# Positive-mode metabolites of a drug-sensitive Mycobacterium tuberculosis strain grown on filters

Drug-sensitive Mycobacterium tuberculosis was grown for five days on agar-supported filters to mid-log phase. The bacilli were quenched in cold acetonitrile, methanol and water and lysed with beads, and the extracts were analysed by reversed-phase LC-MS in positive ion mode. These untreated bacilli served as controls in a study of how trehalose metabolism relates to drug tolerance and resistance.

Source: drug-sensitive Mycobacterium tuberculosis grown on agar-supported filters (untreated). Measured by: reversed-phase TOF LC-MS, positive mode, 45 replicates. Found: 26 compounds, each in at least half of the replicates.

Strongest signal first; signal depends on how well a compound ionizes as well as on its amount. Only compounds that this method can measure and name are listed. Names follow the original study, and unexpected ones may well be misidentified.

- Pyroglutamic acid
- Leucine
- 5'-Methylthioadenosine
- Citrulline
- GABA
- 3-Aminoisobutyric acid
- Aspartic acid
- Alanine
- beta-Alanine
- Threonine
- Homoserine
- D-Alanyl-D-alanine
- 4-Aminobutyraldehyde
- Arginine
- Lysine
- Guanine
- 2-Aminoadipic acid
- O-Acetylhomoserine
- 2-Acetylaminoadipic acid
- Histidine
- Tryptophan
- Ornithine
- Guanosine
- 4-Acetamidobutanal
- 4-Guanidinobutanal
- 2-Aminoadipate 6-semialdehyde

Pyroglutamic acid and leucine lead the list. Pyroglutamate readily forms from glutamine and glutamate during extraction and ionization, so it partly stands in for those pools.